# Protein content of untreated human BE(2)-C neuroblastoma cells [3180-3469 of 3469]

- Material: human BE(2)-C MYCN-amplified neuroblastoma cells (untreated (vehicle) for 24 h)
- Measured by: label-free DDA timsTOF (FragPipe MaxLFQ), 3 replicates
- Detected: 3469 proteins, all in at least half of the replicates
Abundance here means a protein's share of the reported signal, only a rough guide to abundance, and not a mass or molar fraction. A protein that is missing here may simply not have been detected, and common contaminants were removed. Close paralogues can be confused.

3180. GNE, Bifunctional UDP-N-acetylglucosamine 2-epimerase/N-acetylmannosamine kinase — 44 ppm, seen in 2 of 3
3181. LANCL2, LanC-like protein 2 — 44 ppm, seen in 2 of 3
3182. AKAP13, A-kinase anchor protein 13 — 44 ppm, seen in 2 of 3
3183. PPP1R8, Nuclear inhibitor of protein phosphatase 1 — 44 ppm
3184. EIF2D, Eukaryotic translation initiation factor 2D — 43 ppm, seen in 2 of 3
3185. NEFH, Neurofilament heavy polypeptide — 43 ppm, seen in 2 of 3
3186. COG6, Conserved oligomeric Golgi complex subunit 6 — 43 ppm, seen in 2 of 3
3187. DHX33, ATP-dependent RNA helicase DHX33 — 43 ppm, seen in 2 of 3
3188. ARID2, AT-rich interactive domain-containing protein 2 — 43 ppm, seen in 2 of 3
3189. POM121C, Nuclear envelope pore membrane protein POM 121C — 43 ppm, seen in 2 of 3
3190. TAF10, Transcription initiation factor TFIID subunit 10 — 43 ppm, seen in 2 of 3
3191. SNAPIN, SNARE-associated protein Snapin — 43 ppm, seen in 2 of 3
3192. KIF23, Kinesin-like protein KIF23 — 43 ppm, seen in 2 of 3
3193. STAG1, Cohesin subunit SA-1 — 43 ppm, seen in 2 of 3
3194. SEPTIN3, Neuronal-specific septin-3 — 43 ppm
3195. WDR48, WD repeat-containing protein 48 — 43 ppm
3196. RUFY3, Protein RUFY3 — 43 ppm, seen in 2 of 3
3197. HAND2, Heart- and neural crest derivatives-expressed protein 2 — 43 ppm, seen in 2 of 3
3198. PARP2, Poly [ADP-ribose] polymerase 2 — 42 ppm, seen in 2 of 3
3199. ZNF687, Zinc finger protein 687 — 42 ppm, seen in 2 of 3
3200. PEF1, Peflin — 42 ppm, seen in 2 of 3
3201. PCYT2, Ethanolamine-phosphate cytidylyltransferase — 42 ppm
3202. ARMC8, Armadillo repeat-containing protein 8 — 42 ppm, seen in 2 of 3
3203. FABP6, Gastrotropin — 42 ppm, seen in 2 of 3
3204. NUP188, Nucleoporin NUP188 — 42 ppm, seen in 2 of 3
3205. ATP7A, Copper-transporting ATPase 1 — 42 ppm
3206. MRPS2, Small ribosomal subunit protein uS2m — 42 ppm
3207. HMGCR, 3-hydroxy-3-methylglutaryl-coenzyme A reductase — 42 ppm
3208. ARHGAP35, Rho GTPase-activating protein 35 — 42 ppm
3209. RIOX2, Ribosomal oxygenase 2 — 42 ppm, seen in 2 of 3
3210. ALG1, Chitobiosyldiphosphodolichol beta-mannosyltransferase — 42 ppm, seen in 2 of 3
3211. CCDC134, Coiled-coil domain-containing protein 134 — 41 ppm, seen in 2 of 3
3212. SH3GLB1, Endophilin-B1 — 41 ppm, seen in 2 of 3
3213. C11orf54, Ester hydrolase C11orf54 — 41 ppm, seen in 2 of 3
3214. SHMT1, Serine hydroxymethyltransferase, cytosolic — 41 ppm
3215. GDPD1, Lysophospholipase D GDPD1 — 41 ppm, seen in 2 of 3
3216. MTPAP, Poly(A) RNA polymerase, mitochondrial — 41 ppm, seen in 2 of 3
3217. AP3M1, AP-3 complex subunit mu-1 — 41 ppm, seen in 2 of 3
3218. VPS11, Vacuolar protein sorting-associated protein 11 homolog — 41 ppm
3219. PRMT7, Protein arginine N-methyltransferase 7 — 41 ppm
3220. ANKHD1, Ankyrin repeat and KH domain-containing protein 1 — 41 ppm, seen in 2 of 3
3221. EIF1AD, Probable RNA-binding protein EIF1AD — 41 ppm, seen in 2 of 3
3222. UNC5C, Netrin receptor UNC5C — 41 ppm, seen in 2 of 3
3223. QNG1, Queuosine 5'-phosphate N-glycosylase/hydrolase — 41 ppm, seen in 2 of 3
3224. DST, Dystonin — 41 ppm, seen in 2 of 3
3225. MAX, Protein max — 41 ppm
3226. AKAP1, A-kinase anchor protein 1, mitochondrial — 41 ppm
3227. SMAP1, Stromal membrane-associated protein 1 — 41 ppm, seen in 2 of 3
3228. DIS3L2, DIS3-like exonuclease 2 — 40 ppm
3229. PPP1R10, Serine/threonine-protein phosphatase 1 regulatory subunit 10 — 40 ppm, seen in 2 of 3
3230. FMC1, Protein FMC1 homolog — 40 ppm, seen in 2 of 3
3231. WDR89, WD repeat-containing protein 89 — 40 ppm
3232. SRSF4, Serine/arginine-rich splicing factor 4 — 40 ppm
3233. TAB2, TGF-beta-activated kinase 1 and MAP3K7-binding protein 2 — 40 ppm, seen in 2 of 3
3234. MICAL1, [F-actin]-monooxygenase MICAL1 — 40 ppm
3235. GPRIN1, G protein-regulated inducer of neurite outgrowth 1 — 40 ppm, seen in 2 of 3
3236. STAT5B, Signal transducer and activator of transcription 5B — 40 ppm, seen in 2 of 3
3237. GGH, Gamma-glutamyl hydrolase — 40 ppm
3238. CCDC6, Coiled-coil domain-containing protein 6 — 40 ppm
3239. POLR2L, DNA-directed RNA polymerases I, II, and III subunit RPABC5 — 40 ppm, seen in 2 of 3
3240. RCOR2, REST corepressor 2 — 40 ppm, seen in 2 of 3
3241. GOLPH3, Golgi phosphoprotein 3 — 40 ppm, seen in 2 of 3
3242. SAP30, Histone deacetylase complex subunit SAP30 — 40 ppm, seen in 2 of 3
3243. PAXIP1, PAX-interacting protein 1 — 40 ppm, seen in 2 of 3
3244. NEU1, Sialidase-1 — 39 ppm, seen in 2 of 3
3245. CAB39, Calcium-binding protein 39 — 39 ppm, seen in 2 of 3
3246. PYCR2, Pyrroline-5-carboxylate reductase 2 — 39 ppm
3247. SS18L1, Calcium-responsive transactivator — 39 ppm
3248. ASCC3, Activating signal cointegrator 1 complex subunit 3 — 39 ppm
3249. PITHD1, PITH domain-containing protein 1 — 39 ppm, seen in 2 of 3
3250. ACOX1, Peroxisomal acyl-coenzyme A oxidase 1 — 39 ppm, seen in 2 of 3
3251. UNC119B, Protein unc-119 homolog B — 39 ppm, seen in 2 of 3
3252. LSM7, U6 snRNA-associated Sm-like protein LSm7 — 39 ppm
3253. UFSP2, Ufm1-specific protease 2 — 39 ppm, seen in 2 of 3
3254. EPPK1, Epiplakin — 39 ppm, seen in 2 of 3
3255. TELO2, Telomere length regulation protein TEL2 homolog — 39 ppm, seen in 2 of 3
3256. FAM118A, Protein FAM118A — 38 ppm
3257. TFAP4, Transcription factor AP-4 — 38 ppm
3258. CD276, CD276 antigen — 38 ppm
3259. RBMXL1, RNA binding motif protein, X-linked-like-1 — 38 ppm
3260. LRSAM1, E3 ubiquitin-protein ligase LRSAM1 — 38 ppm
3261. VPS45, Vacuolar protein sorting-associated protein 45 — 38 ppm
3262. COG7, Conserved oligomeric Golgi complex subunit 7 — 38 ppm
3263. MLF2, Myeloid leukemia factor 2 — 38 ppm, seen in 2 of 3
3264. CHD8, Chromodomain-helicase-DNA-binding protein 8 — 38 ppm, seen in 2 of 3
3265. HEATR6, HEAT repeat-containing protein 6 — 38 ppm
3266. IGSF3, Immunoglobulin superfamily member 3 — 38 ppm, seen in 2 of 3
3267. APOBEC3C, DNA dC->dU-editing enzyme APOBEC-3C — 38 ppm, seen in 2 of 3
3268. TBC1D10B, TBC1 domain family member 10B — 38 ppm, seen in 2 of 3
3269. RAB5A, Ras-related protein Rab-5A — 38 ppm, seen in 2 of 3
3270. NDRG4, Protein NDRG4 — 38 ppm, seen in 2 of 3
3271. TBC1D5, TBC1 domain family member 5 — 38 ppm, seen in 2 of 3
3272. PAK4, Serine/threonine-protein kinase PAK 4 — 38 ppm, seen in 2 of 3
3273. INF2, Inverted formin-2 — 38 ppm, seen in 2 of 3
3274. METTL14, N(6)-adenosine-methyltransferase non-catalytic subunit METTL14 — 37 ppm, seen in 2 of 3
3275. ZMPSTE24, CAAX prenyl protease 1 homolog — 37 ppm
3276. PPP3R1, Calcineurin subunit B type 1 — 37 ppm, seen in 2 of 3
3277. XPO6, Exportin-6 — 37 ppm, seen in 2 of 3
3278. PICK1, PRKCA-binding protein — 37 ppm, seen in 2 of 3
3279. HDDC3, Guanosine-3',5'-bis(diphosphate) 3'-pyrophosphohydrolase MESH1 — 37 ppm, seen in 2 of 3
3280. TSG101, Tumor susceptibility gene 101 protein — 37 ppm, seen in 2 of 3
3281. ADGRL2, Adhesion G protein-coupled receptor L2 — 37 ppm
3282. DHRS7, Dehydrogenase/reductase SDR family member 7 — 36 ppm, seen in 2 of 3
3283. HLA-A, HLA class I histocompatibility antigen, A alpha chain — 36 ppm, seen in 2 of 3
3284. DRAP1, Dr1-associated corepressor — 36 ppm
3285. PURA, Transcriptional activator protein Pur-alpha — 36 ppm, seen in 2 of 3
3286. SCG3, Secretogranin-3 — 36 ppm
3287. BICD2, Protein bicaudal D homolog 2 — 36 ppm, seen in 2 of 3
3288. DNPEP, Aspartyl aminopeptidase — 36 ppm
3289. BTAF1, TATA-binding protein-associated factor 172 — 36 ppm, seen in 2 of 3
3290. ASAP1, Arf-GAP with SH3 domain, ANK repeat and PH domain-containing protein 1 — 36 ppm, seen in 2 of 3
3291. PIP4K2C, Phosphatidylinositol 5-phosphate 4-kinase type-2 gamma — 36 ppm
3292. DHX57, Putative ATP-dependent RNA helicase DHX57 — 36 ppm
3293. RPF1, Ribosome production factor 1 — 36 ppm
3294. ALDH16A1, Aldehyde dehydrogenase family 16 member A1 — 36 ppm, seen in 2 of 3
3295. ZNF330, Zinc finger protein 330 — 36 ppm, seen in 2 of 3
3296. OBSL1, Obscurin-like protein 1 — 36 ppm, seen in 2 of 3
3297. CLGN, Calmegin — 36 ppm
3298. EEF1AKMT4, EEF1A lysine methyltransferase 4 — 35 ppm
3299. GAB2, GRB2-associated-binding protein 2 — 35 ppm, seen in 2 of 3
3300. TNRC6B, Trinucleotide repeat-containing gene 6B protein — 35 ppm
3301. RNGTT, mRNA-capping enzyme — 35 ppm, seen in 2 of 3
3302. UTP23, rRNA-processing protein UTP23 homolog — 35 ppm
3303. POLR3C, DNA-directed RNA polymerase III subunit RPC3 — 35 ppm, seen in 2 of 3
3304. PTPN13, Tyrosine-protein phosphatase non-receptor type 13 — 35 ppm, seen in 2 of 3
3305. CHMP2B, Charged multivesicular body protein 2b — 35 ppm, seen in 2 of 3
3306. DDX19B, ATP-dependent RNA helicase DDX19B — 35 ppm
3307. HSPA13, Heat shock 70 kDa protein 13 — 35 ppm
3308. SSBP3, Single-stranded DNA-binding protein 3 — 35 ppm, seen in 2 of 3
3309. LYSMD2, LysM and putative peptidoglycan-binding domain-containing protein 2 — 34 ppm, seen in 2 of 3
3310. GPALPP1, GPALPP motifs-containing protein 1 — 34 ppm
3311. DDA1, DET1- and DDB1-associated protein 1 — 34 ppm, seen in 2 of 3
3312. SGTB, Small glutamine-rich tetratricopeptide repeat-containing protein beta — 34 ppm, seen in 2 of 3
3313. WRNIP1, ATPase WRNIP1 — 34 ppm
3314. RHOG, Rho-related GTP-binding protein RhoG — 34 ppm
3315. EHMT2, Histone-lysine N-methyltransferase EHMT2 — 34 ppm, seen in 2 of 3
3316. METTL2A, tRNA N(3)-cytidine methyltransferase METTL2A — 34 ppm, seen in 2 of 3
3317. NECAP2, Adaptin ear-binding coat-associated protein 2 — 34 ppm, seen in 2 of 3
3318. MZT2B, Mitotic-spindle organizing protein 2B — 34 ppm, seen in 2 of 3
3319. RNF5, E3 ubiquitin-protein ligase RNF5 — 34 ppm, seen in 2 of 3
3320. BRD7, Bromodomain-containing protein 7 — 34 ppm, seen in 2 of 3
3321. TCF3, Transcription factor E2-alpha — 34 ppm, seen in 2 of 3
3322. ZFAND1, AN1-type zinc finger protein 1 — 34 ppm, seen in 2 of 3
3323. MAD1L1, Mitotic spindle assembly checkpoint protein MAD1 — 34 ppm
3324. PCBP4, Poly(rC)-binding protein 4 — 34 ppm, seen in 2 of 3
3325. CASK, Peripheral plasma membrane protein CASK — 34 ppm, seen in 2 of 3
3326. SCO1, Protein SCO1 homolog, mitochondrial — 33 ppm, seen in 2 of 3
3327. ERC1, ELKS/Rab6-interacting/CAST family member 1 — 33 ppm, seen in 2 of 3
3328. CPOX, Oxygen-dependent coproporphyrinogen-III oxidase, mitochondrial — 33 ppm, seen in 2 of 3
3329. PLXNA1, Plexin-A1 — 33 ppm, seen in 2 of 3
3330. POLR3E, DNA-directed RNA polymerase III subunit RPC5 — 33 ppm, seen in 2 of 3
3331. MED1, Mediator of RNA polymerase II transcription subunit 1 — 33 ppm, seen in 2 of 3
3332. PEX19, Peroxisomal biogenesis factor 19 — 33 ppm, seen in 2 of 3
3333. PCF11, Pre-mRNA cleavage complex 2 protein Pcf11 — 33 ppm, seen in 2 of 3
3334. WDR26, WD repeat-containing protein 26 — 33 ppm, seen in 2 of 3
3335. LDHA, L-lactate dehydrogenase A chain — 33 ppm, seen in 2 of 3
3336. RBBP6, E3 ubiquitin-protein ligase RBBP6 — 33 ppm
3337. CDK5RAP1, Mitochondrial tRNA methylthiotransferase CDK5RAP1 — 33 ppm, seen in 2 of 3
3338. TUBGCP5, Gamma-tubulin complex component 5 — 33 ppm, seen in 2 of 3
3339. CHID1, Chitinase domain-containing protein 1 — 32 ppm, seen in 2 of 3
3340. POLR2K, DNA-directed RNA polymerases I, II, and III subunit RPABC4 — 32 ppm, seen in 2 of 3
3341. LRCH2, Leucine-rich repeat and calponin homology domain-containing protein 2 — 32 ppm, seen in 2 of 3
3342. SEC24A, Protein transport protein Sec24A — 32 ppm, seen in 2 of 3
3343. TENM4, Teneurin-4 — 32 ppm, seen in 2 of 3
3344. POLR1F, DNA-directed RNA polymerase I subunit RPA43 — 32 ppm, seen in 2 of 3
3345. RABGGTA, Geranylgeranyl transferase type-2 subunit alpha — 32 ppm, seen in 2 of 3
3346. LZTFL1, Leucine zipper transcription factor-like protein 1 — 32 ppm, seen in 2 of 3
3347. LACTB2, Endoribonuclease LACTB2 — 32 ppm, seen in 2 of 3
3348. STRN4, Striatin-4 — 32 ppm, seen in 2 of 3
3349. XXYLT1, Xyloside xylosyltransferase 1 — 32 ppm, seen in 2 of 3
3350. PHAX, Phosphorylated adapter RNA export protein — 31 ppm
3351. FLII, Protein flightless-1 homolog — 31 ppm, seen in 2 of 3
3352. DNAH2, Dynein axonemal heavy chain 2 — 31 ppm, seen in 2 of 3
3353. EMC3, ER membrane protein complex subunit 3 — 31 ppm
3354. SUZ12, Polycomb protein SUZ12 — 31 ppm
3355. GOLGA5, Golgin subfamily A member 5 — 31 ppm, seen in 2 of 3
3356. CDC73, Parafibromin — 31 ppm, seen in 2 of 3
3357. NT5C3B, 7-methylguanosine phosphate-specific 5'-nucleotidase — 31 ppm, seen in 2 of 3
3358. SMAP2, Stromal membrane-associated protein 2 — 30 ppm, seen in 2 of 3
3359. CAMKV, CaM kinase-like vesicle-associated protein — 30 ppm
3360. C11orf96, Uncharacterized protein C11orf96 — 30 ppm, seen in 2 of 3
3361. DDX51, ATP-dependent RNA helicase DDX51 — 30 ppm, seen in 2 of 3
3362. PI4K2A, Phosphatidylinositol 4-kinase type 2-alpha — 30 ppm, seen in 2 of 3
3363. YIF1A, Protein YIF1A — 30 ppm
3364. PDGFRB, Platelet-derived growth factor receptor beta — 30 ppm, seen in 2 of 3
3365. FBXL18, F-box/LRR-repeat protein 18 — 30 ppm, seen in 2 of 3
3366. CEP41, Centrosomal protein of 41 kDa — 30 ppm
3367. ARHGEF2, Rho guanine nucleotide exchange factor 2 — 30 ppm, seen in 2 of 3
3368. STT3B, Dolichyl-diphosphooligosaccharide--protein glycosyltransferase subunit STT3B — 29 ppm, seen in 2 of 3
3369. ZNF22, Zinc finger protein 22 — 29 ppm, seen in 2 of 3
3370. SUPV3L1, ATP-dependent RNA helicase SUPV3L1, mitochondrial — 29 ppm, seen in 2 of 3
3371. POLA1, DNA polymerase alpha catalytic subunit — 29 ppm
3372. BABAM1, BRISC and BRCA1-A complex member 1 — 29 ppm
3373. CPNE7, Copine-7 — 29 ppm, seen in 2 of 3
3374. FAM114A2, Protein FAM114A2 — 29 ppm, seen in 2 of 3
3375. CUX1, Homeobox protein cut-like 1 — 28 ppm
3376. HOXC4, Homeobox protein Hox-C4 — 28 ppm, seen in 2 of 3
3377. SORT1, Sortilin — 28 ppm
3378. CHKA, Choline kinase alpha — 28 ppm, seen in 2 of 3
3379. ZFAND5, AN1-type zinc finger protein 5 — 28 ppm
3380. DBT, Lipoamide acyltransferase component of branched-chain alpha-keto acid dehydrogenase complex, mitochondrial — 28 ppm, seen in 2 of 3
3381. PMS1, PMS1 protein homolog 1 — 28 ppm, seen in 2 of 3
3382. DNAJB12, DnaJ homolog subfamily B member 12 — 28 ppm, seen in 2 of 3
3383. SNAP29, Synaptosomal-associated protein 29 — 28 ppm, seen in 2 of 3
3384. ZNF618, Zinc finger protein 618 — 28 ppm, seen in 2 of 3
3385. CDC123, Translation initiation factor eIF2 assembly protein — 27 ppm, seen in 2 of 3
3386. XPA, DNA repair protein complementing XP-A cells — 27 ppm, seen in 2 of 3
3387. P3H3, Prolyl 3-hydroxylase 3 — 27 ppm, seen in 2 of 3
3388. ANP32CP, Putative uncharacterized protein ANP32CP — 27 ppm
3389. ECSIT, Evolutionarily conserved signaling intermediate in Toll pathway, mitochondrial — 27 ppm, seen in 2 of 3
3390. RPS6KA6, Ribosomal protein S6 kinase alpha-6 — 27 ppm, seen in 2 of 3
3391. AAAS, Aladin — 27 ppm, seen in 2 of 3
3392. BLOC1S3, Biogenesis of lysosome-related organelles complex 1 subunit 3 — 27 ppm
3393. SPIN3, Spindlin-3 — 26 ppm, seen in 2 of 3
3394. MTCL3, Microtubule cross-linking factor 3 — 26 ppm
3395. DDX55, ATP-dependent RNA helicase DDX55 — 26 ppm, seen in 2 of 3
3396. SUN2, SUN domain-containing protein 2 — 26 ppm, seen in 2 of 3
3397. CNN2, Calponin-2 — 26 ppm, seen in 2 of 3
3398. ZCRB1, Zinc finger CCHC-type and RNA-binding motif-containing protein 1 — 26 ppm, seen in 2 of 3
3399. ACADVL, Very long-chain specific acyl-CoA dehydrogenase, mitochondrial — 26 ppm, seen in 2 of 3
3400. BOD1, Biorientation of chromosomes in cell division protein 1 — 26 ppm, seen in 2 of 3
3401. NCAPH2, Condensin-2 complex subunit H2 — 26 ppm, seen in 2 of 3
3402. USP24, Ubiquitin carboxyl-terminal hydrolase 24 — 26 ppm, seen in 2 of 3
3403. TDRKH, Tudor and KH domain-containing protein — 25 ppm, seen in 2 of 3
3404. RNF34, E3 ubiquitin-protein ligase RNF34 — 25 ppm
3405. LMNA, Prelamin-A/C — 25 ppm, seen in 2 of 3
3406. CCDC50, Coiled-coil domain-containing protein 50 — 25 ppm, seen in 2 of 3
3407. GTPBP3, 5-taurinomethyluridine-[tRNA] synthase subunit GTPB3, mitochondrial — 25 ppm, seen in 2 of 3
3408. TIMMDC1, Complex I assembly factor TIMMDC1, mitochondrial — 25 ppm, seen in 2 of 3
3409. NKAP, NF-kappa-B-activating protein — 25 ppm, seen in 2 of 3
3410. CNOT11, CCR4-NOT transcription complex subunit 11 — 25 ppm, seen in 2 of 3
3411. EFL1, Elongation factor-like GTPase 1 — 25 ppm, seen in 2 of 3
3412. GTPBP6, Putative GTP-binding protein 6 — 25 ppm, seen in 2 of 3
3413. SQSTM1, Sequestosome-1 — 25 ppm, seen in 2 of 3
3414. TSPAN6, Tetraspanin-6 — 25 ppm, seen in 2 of 3
3415. USP4, Ubiquitin carboxyl-terminal hydrolase 4 — 24 ppm, seen in 2 of 3
3416. KIDINS220, Kinase D-interacting substrate of 220 kDa — 24 ppm, seen in 2 of 3
3417. ITPR1, Inositol 1,4,5-trisphosphate-gated calcium channel ITPR1 — 24 ppm, seen in 2 of 3
3418. MIA2, Melanoma inhibitory activity protein 2 — 23 ppm, seen in 2 of 3
3419. UBR3, E3 ubiquitin-protein ligase UBR3 — 23 ppm, seen in 2 of 3
3420. FECH, Ferrochelatase, mitochondrial — 23 ppm, seen in 2 of 3
3421. UQCC1, Ubiquinol-cytochrome c reductase complex assembly factor 1 — 23 ppm, seen in 2 of 3
3422. GTPBP10, GTP-binding protein 10 — 23 ppm, seen in 2 of 3
3423. GOPC, Golgi-associated PDZ and coiled-coil motif-containing protein — 22 ppm, seen in 2 of 3
3424. COMMD8, COMM domain-containing protein 8 — 22 ppm, seen in 2 of 3
3425. ATG16L1, Autophagy-related protein 16-1 — 22 ppm, seen in 2 of 3
3426. CRLF3, Cytokine receptor-like factor 3 — 22 ppm, seen in 2 of 3
3427. APPL1, DCC-interacting protein 13-alpha — 22 ppm, seen in 2 of 3
3428. PTP4A2, Protein tyrosine phosphatase type IVA 2 — 21 ppm, seen in 2 of 3
3429. CRELD2, Protein disulfide isomerase CRELD2 — 21 ppm
3430. MPZL1, Myelin protein zero-like protein 1 — 21 ppm, seen in 2 of 3
3431. ACADS, Short-chain specific acyl-CoA dehydrogenase, mitochondrial — 21 ppm, seen in 2 of 3
3432. LAMTOR2, Ragulator complex protein LAMTOR2 — 21 ppm, seen in 2 of 3
3433. MAU2, MAU2 chromatid cohesion factor homolog — 21 ppm, seen in 2 of 3
3434. NIT1, Deaminated glutathione amidase — 20 ppm, seen in 2 of 3
3435. SYN2, Synapsin-2 — 20 ppm, seen in 2 of 3
3436. FAM118B, Protein FAM118B — 20 ppm, seen in 2 of 3
3437. ATP5ME, ATP synthase F(0) complex subunit e, mitochondrial — 20 ppm, seen in 2 of 3
3438. HMGN3, High mobility group nucleosome-binding domain-containing protein 3 — 19 ppm
3439. EIF4EBP2, Eukaryotic translation initiation factor 4E-binding protein 2 — 19 ppm
3440. PAK1IP1, p21-activated protein kinase-interacting protein 1 — 19 ppm, seen in 2 of 3
3441. UTP3, Something about silencing protein 10 — 19 ppm, seen in 2 of 3
3442. CPLX1, Complexin-1 — 18 ppm
3443. NCDN, Neurochondrin — 18 ppm, seen in 2 of 3
3444. MFN1, Mitofusin-1 — 18 ppm, seen in 2 of 3
3445. N4BP2, NEDD4-binding protein 2 — 18 ppm, seen in 2 of 3
3446. ARHGEF10, Rho guanine nucleotide exchange factor 10 — 18 ppm, seen in 2 of 3
3447. WBP4, WW domain-binding protein 4 — 17 ppm, seen in 2 of 3
3448. ZEB1, Zinc finger E-box-binding homeobox 1 — 17 ppm, seen in 2 of 3
3449. RBM33, RNA-binding protein 33 — 16 ppm, seen in 2 of 3
3450. SFXN4, Sideroflexin-4 — 15 ppm, seen in 2 of 3
3451. SPAST, Spastin — 15 ppm, seen in 2 of 3
3452. NCBP3, Nuclear cap-binding protein subunit 3 — 15 ppm, seen in 2 of 3
3453. DPCD, Protein DPCD — 14 ppm, seen in 2 of 3
3454. HTRA2, Serine protease HTRA2, mitochondrial — 14 ppm, seen in 2 of 3
3455. FAM136A, Protein FAM136A — 13 ppm
3456. TIPIN, TIMELESS-interacting protein — 13 ppm, seen in 2 of 3
3457. ZKSCAN1, Zinc finger protein with KRAB and SCAN domains 1 — 12 ppm, seen in 2 of 3
3458. UBR1, E3 ubiquitin-protein ligase UBR1 — 12 ppm, seen in 2 of 3
3459. LRRC41, Leucine-rich repeat-containing protein 41 — 11 ppm, seen in 2 of 3
3460. TTF2, Transcription termination factor 2 — 10 ppm, seen in 2 of 3
3461. S100A6, Protein S100-A6 — 10 ppm, seen in 2 of 3
3462. ATXN3, Ataxin-3 — 10 ppm, seen in 2 of 3
3463. MSI1, RNA-binding protein Musashi homolog 1 — 10 ppm, seen in 2 of 3
3464. TJP2, Tight junction protein 2 — 10 ppm, seen in 2 of 3
3465. HMGN4, High mobility group nucleosome-binding domain-containing protein 4 — 9.7 ppm, seen in 2 of 3
3466. MED22, Mediator of RNA polymerase II transcription subunit 22 — 9 ppm, seen in 2 of 3
3467. OSBPL11, Oxysterol-binding protein-related protein 11 — 7.4 ppm, seen in 2 of 3
3468. KIF3B, Kinesin-like protein KIF3B — 6.9 ppm, seen in 2 of 3
3469. WFS1, Wolframin — 6.3 ppm, seen in 2 of 3